== Caenorhabditis elegans N-acyl-phosphatidylethanolamine-hydrolyzing phospholipase D 1 (nape-1) ==

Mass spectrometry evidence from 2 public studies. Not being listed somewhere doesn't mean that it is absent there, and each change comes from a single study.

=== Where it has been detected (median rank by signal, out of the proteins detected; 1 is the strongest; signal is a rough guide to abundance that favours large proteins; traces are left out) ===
- young adult [rank 3100 of 4900 (1 study)]

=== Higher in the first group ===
- UV-B (60 mJ/cm2, 6 h) vs mock treatment [whole L1 larvae of Caenorhabditis elegans (wild type N2)]: 1.8× (n=5)
- UV-B (60 mJ/cm2, 6 h) vs mock treatment [whole L1 larvae of Caenorhabditis elegans lin-52(n771) mutants]: 2× (n=5)